**Pseudomonas aeruginosa Poly(3-hydroxyalkanoic acid) synthase 2 (phaC2)**

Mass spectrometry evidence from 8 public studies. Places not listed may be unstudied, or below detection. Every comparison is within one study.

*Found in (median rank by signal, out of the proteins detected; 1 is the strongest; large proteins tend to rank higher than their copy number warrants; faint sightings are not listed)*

- pellicle biofilm — #680 of 1800 (1 study)
- cultured cells — #1700 of 3800 (7 studies, 290 to 2400)

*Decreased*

- oxaborole-resistant mutant 5 vs wild type — Pseudomonas aeruginosa cultured in LB medium to early stationary phase — 1.7× (n=4)
- oxaborole-resistant mutant 7 vs wild type — Pseudomonas aeruginosa cultured in LB medium to early stationary phase — 1.6× (n=4)
- oxaborole-resistant mutant 10 vs wild type — Pseudomonas aeruginosa cultured in LB medium to early stationary phase — 2.3× (n=4)
- oxaborole-resistant mutant 11 vs wild type — Pseudomonas aeruginosa cultured in LB medium to early stationary phase — 3.2× (n=4)
- 24 h carbon starvation (after nitrogen starvation) vs 48 h nitrogen starvation — Pseudomonas aeruginosa UCBPP-PA14 cells in MOPS minimal medium — 2× (n=4)
- nutrient-replete growth vs 48 h nitrogen starvation — Pseudomonas aeruginosa UCBPP-PA14 cells in MOPS minimal medium — 26× (n=4)

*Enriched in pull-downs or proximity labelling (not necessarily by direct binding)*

- 20 µM D3 probe enrichment vs DMSO — streptavidin enrichments of D3 probe-labelled proteins from Pseudomonas aeruginosa PAO1 cells — 2.6× (n=4)
- 50 µM D3 probe enrichment vs DMSO — streptavidin enrichments of D3 probe-labelled proteins from Pseudomonas aeruginosa PAO1 cells — 3.1× (n=4)
- 100 µM D3 probe enrichment vs DMSO — streptavidin enrichments of D3 probe-labelled proteins from Pseudomonas aeruginosa PAO1 cells — 3× (n=4)
- 10 µM D3 probe enrichment vs DMSO — streptavidin enrichments of D3 probe-labelled proteins from Pseudomonas aeruginosa PAO1 cells — 6.2× (n=4)